## Danio rerio Nicotinamide phosphoribosyltransferase (nampta)

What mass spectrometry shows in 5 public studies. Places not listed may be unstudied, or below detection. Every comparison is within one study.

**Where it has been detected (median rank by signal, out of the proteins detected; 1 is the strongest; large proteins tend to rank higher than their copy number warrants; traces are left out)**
• ventricle: #230 of 5000 (1 study)
• atrium: #530 of 5300 (1 study)
• heart ventricle: #210 of 440 (1 study)
• larva: #780 of 6000 (1 study)
• embryo: #3100 of 7700 (1 study)
• larval trunk: #2800 of 5700 (1 study)